Colon free fatty acids and lysophospholipids in Pla2g10 knockout versus wild-type mice on a high-fat diet

Pla2g10 encodes secreted phospholipase A2 group X (sPLA2-X), which cleaves the sn-2 fatty acid from membrane phospholipids and yields a free fatty acid and a lysophospholipid. It is abundant in colonic epithelium. Female knockout and wild-type mice were fed a high-fat diet for 24 weeks, and their colons were profiled with a targeted LC-MS/MS panel of free fatty acids and lysophospholipids.

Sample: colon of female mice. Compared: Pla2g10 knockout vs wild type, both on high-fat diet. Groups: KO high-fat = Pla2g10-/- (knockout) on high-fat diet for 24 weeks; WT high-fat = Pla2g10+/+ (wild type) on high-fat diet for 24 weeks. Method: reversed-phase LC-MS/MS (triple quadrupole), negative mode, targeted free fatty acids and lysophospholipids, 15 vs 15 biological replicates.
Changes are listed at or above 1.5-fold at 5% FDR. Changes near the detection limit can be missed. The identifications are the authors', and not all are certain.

Of 38 compounds compared, none was higher and 8 lower in “KO high-fat” than in “WT high-fat”.

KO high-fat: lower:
LPS 18:0: 5.6x, 15/15 agree; LPG 16:0: 3.4x, 8/8 agree; DHA: 3.1x, 15/15 agree; LPA 18:0: 3.1x, 15/15 agree; LPS 16:0: 2.3x, 15/15 agree; EPA: 2.1x, 15/15 agree; LPG 18:0: 2.1x, 8/8 agree; LPE P-16:1: 1.8x, 12/15 agree.

The decreases in knockout colon include the omega-3 fatty acids DHA and EPA and several lysophospholipids, all products sPLA2-X can release, with LPS 18:0 dropping most. The same lower pattern is seen in knockout mice on low-fat diet and after co-housing, so it tracks genotype and not one group of animals.